## DNA-directed RNA polymerase subunit beta (rpoB), Clostridioides difficile

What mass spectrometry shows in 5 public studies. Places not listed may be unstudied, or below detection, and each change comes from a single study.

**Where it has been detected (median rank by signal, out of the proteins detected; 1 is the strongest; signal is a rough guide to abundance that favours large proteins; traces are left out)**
spores	no. 17 of 1100 (1 study)
cultured cells (Clostridioides difficile with Agathobacter rectalis)	no. 85 of 1700 (1 study)
cultured cells	no. 180 of 1600 (3 studies, 140 to 220)

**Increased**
Clostridioides difficile 630 grown anaerobically in mGAM medium | co-culture with Agathobacter rectalis vs mono-culture | 1.9-fold (n=4)
spores of Clostridioides difficile 630 vs vegetative cells of Clostridioides difficile 630 grown in culture | spores vs vegetative cells | 1.7-fold (n=3)